Beta-arrestin-2 (Arrb2), Mus musculus

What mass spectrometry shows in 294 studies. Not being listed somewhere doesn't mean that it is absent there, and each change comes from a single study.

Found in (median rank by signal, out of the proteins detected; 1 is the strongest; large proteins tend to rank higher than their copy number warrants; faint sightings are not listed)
* liver endothelial cells	#180 of 4100 (1 study)
* lung neutrophils	#450 of 4000 (2 studies, 220 to 680)
* peritoneal macrophages	#640 of 6800 (1 study)
* paw skin	#650 of 6900 (2 studies)
* J774A.1 cells	#630 of 5900 (1 study)
* liver sinusoidal endothelial cells	#760 of 6500 (1 study)
* bone marrow neutrophils	#600 of 3700 (4 studies, 170 to 770)
* spinal cord macrophages	#930 of 8400 (1 study)
* cortical GFP-negative cells	#700 of 4700 (1 study)
* BMA3.1A7 cells	#800 of 5500 (1 study)
* preosteoclasts	#880 of 5600 (1 study)
* Hoxb8-derived neutrophils	#760 of 3900 (1 study)
* natural killer cells	#900 of 4600 (2 studies, 780 to 1000)
* splenic red pulp macrophages	#1100 of 6400 (1 study)
* sciatic nerve	#1200 of 7000 (3 studies, 780 to 3700)
* cultured microglia	#1200 of 7000 (1 study)
* synovial fluid	#680 of 2000 (1 study)
* bone marrow-derived macrophages	#1200 of 5600 (10 studies, middle half 1000 to 1400)
* immortalized bone marrow-derived macrophages	#1000 of 4400 (5 studies, 530 to 1500)
* immortalized macrophages	#1100 of 4900 (1 study)
* cytotoxic T cells	#1300 of 6600 (5 studies, 1100 to 1500)
* microglia	#1300 of 5600 (10 studies, middle half 960 to 1500)
* blood basophils	#1000 of 3700 (1 study)
* bone marrow	#1100 of 4400 (4 studies, 970 to 1800)
* MutuDC cells	#1400 of 6400 (1 study)
* spleen T cells	#1000 of 3300 (1 study)
* γδT17 cells	#1400 of 6100 (1 study)
* lung tumor	#1400 of 5500 (1 study)
* epididymal white adipose tissue	#1400 of 6100 (2 studies, 670 to 2200)
* blood myeloid cells	#1400 of 6000 (1 study)
* IMG microglial cells	#1700 of 7700 (2 studies, 1600 to 1800)
* forearm bone	#1500 of 6400 (1 study)
* naive CD8+ T cells	#1300 of 4700 (2 studies, 780 to 1900)
* calvaria	#1300 of 4600 (1 study)
* peritoneal exudate cells	#1400 of 4700 (1 study)
* CD8+ T cells	#1600 of 6500 (14 studies, middle half 1400 to 1900)
* T cells	#1500 of 6100 (3 studies, 1300 to 1700)
* dorsal root ganglion macrophages	#860 of 1900 (1 study)
* blood progenitor cells	#1800 of 8300 (1 study)
* bone marrow-derived dendritic cells	#1100 of 3200 (1 study)
* BV-2 cells	#1600 of 6000 (5 studies, 280 to 2900)
* pelvis	#1600 of 6100 (1 study)
* femur	#1700 of 6200 (1 study)
* T-cell blasts	#1400 of 4100 (1 study)
* kidney abscess (Mus musculus with Staphylococcus aureus)	#990 of 2100 (1 study)
* lineage-negative bone marrow cells	#1400 of 4000 (1 study)
* CD4+ T cells	#1700 of 6100 (9 studies, middle half 1500 to 2100)
* Ba/F3 cells	#1600 of 5300 (2 studies, 1400 to 1800)
* RAW264.7 cells	#1600 of 5300 (3 studies, 1400 to 1800)
* activated CD4+ T cells	#1500 of 4600 (2 studies, 950 to 2100)
* peritoneal mast cells	#1600 of 4700 (1 study)
* Hoxb8-derived macrophages	#1700 of 5100 (2 studies)
* monocytic MDSCs	#1100 of 1900 (1 study)
* ML-1 cells	#2100 of 7000 (1 study)
* spermatogonia	#1900 of 5900 (2 studies)
* neuroblastoma tumor	#2300 of 8200 (2 studies, 1900 to 2600)
* AML cells	#2000 of 5600 (1 study)
* leukemia stem cells	#2100 of 6100 (2 studies, 1800 to 2500)
* Hoxb8 progenitor cells	#1900 of 4800 (1 study)
* CGR8 cells	#2200 of 6000 (1 study)
* naive CD4+ T cells	#1800 of 3800 (3 studies, 1300 to 1800)
* bone marrow monocytes	#1800 of 4100 (1 study)
* alveolar macrophages	#1800 of 4000 (1 study)
* bone marrow-derived macrophages (Mus musculus with Mycobacterium avium)	#1300 of 2100 (1 study)
* inhibitory forebrain neurons	#1800 of 3800 (1 study)
* spleen	#2500 of 7000 (10 studies, middle half 2100 to 3000)
* retinal progenitor cells	#2100 of 4700 (1 study)
* N9 microglia	#2400 of 6300 (1 study)
* Th2 cells	#2600 of 7200 (2 studies, 2400 to 2700)
* thymus	#2800 of 7800 (3 studies, 2400 to 3200)
* lymph node T cells	#2700 of 7000 (1 study)
* neural stem cells	#2500 of 6200 (2 studies, 2300 to 2700)
* macrophages	#2400 of 5500 (2 studies, 1100 to 3700)
* subcutaneous white adipose tissue	#2700 of 6900 (2 studies, 1800 to 3700)
* activated splenocytes	#2400 of 5000 (1 study)
* KPK cells	#2000 of 3700 (1 study)
* Th17 cells	#2700 of 6000 (1 study)
* bone marrow inflammatory monocytes	#2900 of 6700 (1 study)
* E0771 cells	#2700 of 6000 (1 study)
* KP-1 cells	#2200 of 3600 (1 study)
* mast cells	#2900 of 6600 (1 study)
* gonadal white adipocytes	#3200 of 7600 (1 study)
* hematopoietic progenitor cells	#2900 of 6600 (1 study)
* jejunum	#3100 of 6700 (2 studies, 230 to 6000)
* Pfa1 cells	#2400 of 4100 (1 study)
* retina	#3200 of 6500 (2 studies, 3100 to 3400)
* iKras PDAC cells	#2900 of 5100 (1 study)
* Neuro-2a cells	#3600 of 7200 (2 studies, 3400 to 3700)
* forebrain	#3700 of 7600 (1 study)
* embryonic fibroblasts	#3500 of 6900 (9 studies, middle half 3200 to 4800)
* lung adenocarcinoma cells	#3200 of 5500 (1 study)
* liver-recruited macrophages	#2900 of 4600 (1 study)
* activated B cells	#3800 of 7800 (2 studies, 3500 to 4200)
* cortical neurons (Mus musculus with West Nile virus)	#3000 of 4800 (1 study)
* head	#3300 of 5800 (1 study)
* lung	#3700 of 7000 (9 studies, middle half 2200 to 4500)
* B cells	#3600 of 6800 (2 studies, 3500 to 3800)
* fibroblasts	#3100 of 4800 (1 study)
* pancreatic cancer cells	#3800 of 7100 (1 study)
* spinal cord stem cell cultures	#3100 of 4900 (1 study)
* liver	#3500 of 6200 (33 studies, middle half 3300 to 3900)
* cultured hippocampal neurons	#3000 of 4400 (1 study)
* cerebral cortex	#4000 of 7700 (2 studies, 3600 to 4300)
* hepatoma cells	#4200 of 8600 (1 study)
* embryonic stem cells	#3400 of 5600 (13 studies, middle half 3100 to 3700)
* embryo	#3500 of 5700 (1 study)
* midbrain	#3300 of 5100 (1 study)
* pancreas	#3900 of 7400 (2 studies, 3400 to 4500)
* gastruloids	#3300 of 5000 (1 study)
* cortical neurons	#3400 of 5500 (3 studies, 3300 to 5200)
* MEF cells	#3300 of 5100 (1 study)
* B16-F10 cells	#4000 of 7400 (1 study)
* neocortex	#3300 of 5100 (1 study)
* anterior presomitic mesoderm	#4000 of 7500 (1 study)
* spleen B cells	#3600 of 5900 (2 studies)
* NSC-34 cells	#3800 of 6300 (1 study)
* somites	#4100 of 7500 (1 study)
* pluripotent stem cells	#4000 of 7000 (1 study)
* dorsal root ganglion	#4500 of 8800 (2 studies, 4200 to 4800)
* posterior presomitic mesoderm	#4200 of 7400 (1 study)
* striatum	#4400 of 7800 (3 studies, 4000 to 5200)
* hepatocytes	#4400 of 7700 (2 studies, 3700 to 5100)
* glomeruli	#4900 of 9700 (1 study)
* pancreatic islets	#4600 of 8500 (2 studies, 4100 to 5100)
* thoracic aorta	#4500 of 7900 (1 study)
* hypothalamus	#4000 of 6300 (3 studies, 3500 to 4300)
* prefrontal cortex	#3800 of 5500 (2 studies, 3300 to 4200)
* primary neurons	#4900 of 9200 (1 study)
* colon epithelial cells	#4500 of 7700 (1 study)
* embryo head	#4400 of 7400 (1 study)
* kidney glomerulus	#4900 of 8800 (1 study)
* small intestine	#4300 of 6900 (1 study)
* MH22a cells	#4200 of 6300 (1 study)
* hippocampus	#4500 of 7300 (6 studies, 3700 to 5100)
* brain	#4800 of 7800 (7 studies, 3900 to 6600)
* cardiac outflow tract	#4300 of 6200 (1 study)
* Hepa 1-6 cells	#4900 of 7800 (1 study)
* mammary xenograft tumor (Homo sapiens with Mus musculus)	#5000 of 8100 (1 study)
* cortical astrocytes	#4500 of 6500 (1 study)
* colon	#5500 of 9400 (2 studies, 5300 to 5600)
* thalamus	#5500 of 8800 (1 study)
* testis	#5500 of 8900 (2 studies, 4000 to 7000)
* spermatocytes	#4900 of 7000 (1 study)
* C2C12 cells	#5000 of 7200 (1 study)
* stomach	#5200 of 7700 (1 study)
* kidney	#7100 of 11000 (1 study)

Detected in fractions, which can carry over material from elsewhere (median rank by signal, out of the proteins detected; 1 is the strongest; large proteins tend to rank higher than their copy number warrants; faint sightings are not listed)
* bone marrow neutrophils, neutrophil extracellular traps	#380 of 4600 (1 study)
* bone marrow neutrophils, neutrophil extracellular traps (Mus musculus with SFTS virus)	#440 of 4200 (1 study)
* bone marrow, cytoplasm	#920 of 7300 (1 study)
* J774 macrophages, light membranes	#610 of 3100 (1 study)
* T-cell blasts, T-cell immunological synaptosomes	#640 of 3300 (1 study)
* T-cell blasts, exosomes	#680 of 3100 (1 study)
* bone marrow, membranes	#2000 of 8500 (1 study)
* embryonic stem cells, nucleus	#1900 of 6700 (1 study)
* brain microvessels, microvascular fragments	#2700 of 9100 (1 study)

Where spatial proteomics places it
* cytosol	RAW264.7 cells

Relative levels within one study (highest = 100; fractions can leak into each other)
* bone marrow 100, spleen 60, lung 29, liver 24, down to large intestine 13
* paw skin 100, sciatic nerve 95, dorsal root ganglion 9, dorsal spinal cord 7

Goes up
* leukemia with heterozygous mutant IL7R vs control pro/pre-B cells — sorted CD45-intermediate B220-intermediate IgM-negative pro- and pre-B cell precursors from bone marrow of mice — quantified only in IL7R het leukemia (n=3)
* leukemia with homozygous mutant IL7R vs control pro/pre-B cells — sorted CD45-intermediate B220-intermediate IgM-negative pro- and pre-B cell precursors from bone marrow of mice — quantified only in IL7R hom leukemia (n=3)
* lysolecithin lesion at 7 dpi vs no injection — corpus callosum of mice — 2.2× (n=4)
* lysolecithin lesion at 14 dpi vs no injection — corpus callosum of mice — 1.9× (n=5)
* day 3 vs day 0 of reprogramming, wild-type — mouse embryonic fibroblasts and early iPSC colonies during reprogramming with Yamanaka factors — 2.6× (n=3)
* day 3 vs day 0 of reprogramming, CYLD-deficient — mouse embryonic fibroblasts and early iPSC colonies during reprogramming with Yamanaka factors — 2× (n=3)
* 48 h of epiblast-like cell induction vs untreated — mouse embryonic stem cells (E14TG2a) differentiated towards epiblast-like cells — 2× (n=4)
* 72 h of epiblast-like cell induction vs untreated — mouse embryonic stem cells (E14TG2a) differentiated towards epiblast-like cells — 3× (n=4)
* epiblast-like cells (48 h differentiation) vs naive embryonic stem cells, both wild type — epiblast-like cells differentiated for 48 h from mouse J1 embryonic stem cells vs naive mouse J1 embryonic stem cells cultured in 2i/LIF — 2.2× (n=3)
* Lrrc58 siRNA A vs scramble siRNA — primary hepatocytes isolated from mouse liver, cultured — 1.3× (n=5)
* Lrrc58 siRNA B vs scramble siRNA — primary hepatocytes isolated from mouse liver, cultured — 1.3× (n=5)
* day 4 neutrophils vs day 0 progenitors, control cells — neutrophils differentiated from mouse Hoxb8 cells for 4 days vs mouse Hoxb8 cell-derived progenitors, before differentiation — 3.9× (n=3)
* liver-specific Uox knockout vs control — kidney of mice with hepatocyte-specific Uox deletion and control mice — 2.2× (n=6)
* Ndufs4 knockout vs non-targeting control — allograft tumors of mouse melanoma cells grown in C57BL/6 mice — 1.4× (n=4)
* monocytic MDSC vs TAM — purified monocytic myeloid-derived suppressor cells differentiated ex vivo from bone marrow of C57BL/6 mice vs ex vivo differentiated bone marrow-derived myeloid cells of C57BL/6 mice cultured in B16F0-MCSF conditioned medium — 3.5× (n=3)
* CpG vs mock — MutuDC dendritic cell line from mouse — 1.7× (n=3)
* Pkp2 conditional knockout vs control — right ventricle of mice — 1.6× (n=5)
* imiquimod with vehicle gel vs vehicle gel only — back skin of adult mice — 2.2× (n=6)

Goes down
* LPS and IL-4 (24 h) vs naive — CD19+ B cells sorted from lymph nodes of adult C57BL/6 mice — 1.6× (n=3)
* anti-CD40 + IL-4 (40 h) vs naive — B cells purified from lymph nodes of adult C57BL/6 mice — 1.7× (n=3)
* CD3/CD28 activation for 24 h vs non-stimulated, empty vector — primary CD4+ T cells from mice transduced with an empty vector — 1.7× (n=4)
* CD3/CD28 activation for 48 h vs non-stimulated, empty vector — primary CD4+ T cells from mice transduced with an empty vector — 2× (n=4)
* CD3/CD28 stimulation for 48 h vs not stimulated, Foxk1 knockout — CD8+ T cells from wild-type mice — 2.5× (n=4)
* CYLD-deficient vs wild-type, day 3 of reprogramming — mouse embryonic fibroblasts and early iPSC colonies during reprogramming with Yamanaka factors — 1.8× (n=3)
* cycloheximide (12 h) vs untreated (12 h) — cultured early preimplantation embryos of mice — quantified only in Control 12 h (n=2)
* high-fat diet-induced obesity vs chow-fed control — inguinal white adipose tissue of adult male C57BL/6J mice — 1.8× (n=5)
* 4 weeks vs 1 week of age — kidney of C57BL/6J mice — 2× (n=10)
* 4 weeks vs 1 week of age — liver of C57BL/6J mice — 2× (n=10)
* APP NL-G-F knock-in vs wild type, 6 months old — CD11b-positive microglia isolated from cerebrum of mice — 1.6× (n=3)
* APP NL-G-F knock-in vs wild type, 12 months old — CD11b-positive microglia isolated from cerebrum of mice — 2.2× (n=3)
* postnatal day 5 vs day 2 — oocytes isolated from mouse ovaries — 2.2× (n=6)
* IFN-γ activation vs resting — phagosomes isolated from RAW264.7 mouse macrophages — 2.4× (n=3)
* cligosiban vs vehicle gel, both with imiquimod — back skin of adult mice — 1.7× (n=6)
* early pachytene vs zygotene spermatocytes — sorted male germ cells from mouse testis — 1.5× (n=3)
* early diplotene vs late pachytene spermatocytes — sorted male germ cells from mouse testis — quantified only in Late pachytene (n=3)
* cold (5 °C) vs thermoneutral (30 °C), 3 weeks — subcutaneous white adipose tissue of male C57BL/6J mice — 1.6× (n=5)

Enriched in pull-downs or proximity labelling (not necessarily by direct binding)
* Myc-BirA*-TRIM9 deltaRING pull-down vs Myc-BirA* alone — streptavidin pull-downs of biotinylated proteins from cultured mouse embryonic cortical neurons — 7.4× (n=2)
* Myc-BirA*-TRIM67 deltaRING pull-down vs Myc-BirA* alone — streptavidin pull-downs of biotinylated proteins from cultured mouse embryonic cortical neurons — 5.7× (n=2)
* PROX1 pull-down vs IgG control, with benzonase — benzonase-treated chromatin immunoprecipitates from formaldehyde-crosslinked liver of C57BL/6N mice — quantified only in PROX1 (n=4)

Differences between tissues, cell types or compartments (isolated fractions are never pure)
* GFP-positive interneurons vs GFP-negative cells, both sham — Mus musculus — 4× lower (n=6)
* cTECs vs mTECs — Mus musculus — 1.5× lower (n=3)
* abscess vs cortex, 4 days post infection — Mus musculus — quantified only in Abscess 4 dpi (n=3)
* epithelial cell-enriched fraction vs whole jejunum tissue — Mus musculus — 1.8× lower (n=9)
* TIS vs parental cell lysate — Mus musculus T-cell blasts — 4.6× higher (n=3)
* exosomes vs parental cell lysate — Mus musculus T-cell blasts — 6× higher (n=3)
* exosomes vs parental cell lysate — Mus musculus T-cell blasts — 2.2× higher (n=3)
* thymus vs spleen — Mus musculus — 1.7× lower (n=3)

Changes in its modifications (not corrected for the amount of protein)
* S361 phosphorylation (Q91YI4): JAK2 V617F vs wild-type JAK2, both untreated — mouse Ba/F3 pro-B cells expressing JAK2 — 1.9× lower (n=4)
* S361 phosphorylation (Q91YI4): ruxolitinib and EPO vs EPO alone, wild-type JAK2 — mouse Ba/F3 pro-B cells expressing JAK2 — 1.8× lower (n=4)